Title: I1KAG7 VHS domain-containing protein in Glycine max

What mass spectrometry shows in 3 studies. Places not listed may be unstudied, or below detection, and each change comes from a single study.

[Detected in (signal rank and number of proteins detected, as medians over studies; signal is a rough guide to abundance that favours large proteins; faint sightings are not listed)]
* leaf; #1100 of 7200 (1 study)
* alternative protein food; #1400 of 4300 (1 study)
* seed; #2000 of 3500 (1 study)